Escherichia coli lapA Lipopolysaccharide assembly protein A [P0ACV4]

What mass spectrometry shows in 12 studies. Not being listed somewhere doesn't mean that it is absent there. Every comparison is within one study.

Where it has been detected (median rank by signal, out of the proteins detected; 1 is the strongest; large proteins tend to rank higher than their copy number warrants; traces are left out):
• cultured cells | no. 1400 of 2300 (8 studies, middle half 1200 to 1400)

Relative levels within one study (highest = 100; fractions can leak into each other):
• fractions of cultured cells: Tris/SDS-soluble fraction 100, Tris/Triton X-100-soluble fraction 94

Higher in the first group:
• dnaKJ deletion vs wild type, in Escherichia coli MG1655 cells grown in LB: 2.9x (n=2)
• dnaKJ and lon deletion vs wild type, in Escherichia coli MG1655 cells grown in LB: 3.8x (n=2)
• editing-deficient IleRS vs wild-type IleRS, both with clpB deletion and valine added, in Escherichia coli K-12 cells: 2.1x (n=4)
• editing-deficient IleRS vs wild-type IleRS, both with clpB deletion and norvaline added, in Escherichia coli K-12 cells: 1.9x (n=4)
• valine added vs no addition, editing-deficient IleRS with clpB deletion, in Escherichia coli K-12 cells: 1.9x (n=4)
• norvaline added vs no addition, editing-deficient IleRS with clpB deletion, in Escherichia coli K-12 cells: 2.1x (n=4)
• norvaline added vs no addition, editing-deficient IleRS, in Escherichia coli K-12 cells: 1.7x (n=4)
• periplasmic hGH production (DsbA signal peptide) vs empty vector, in Escherichia coli W3110 Δrha cells carrying a rhamnose-inducible expression vector, grown in LB: quantified only in DsbA-hGH (n=3)

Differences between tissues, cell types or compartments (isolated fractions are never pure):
• Tris/Triton X-100-soluble fraction vs Tris-soluble fraction, in Escherichia coli K-12 MG1655 cells grown in LB to early stationary phase: quantified only in Triton-soluble (n=3)
• Tris/SDS-soluble fraction vs Tris-soluble fraction, in Escherichia coli K-12 MG1655 cells grown in LB to early stationary phase: quantified only in SDS-soluble (n=3)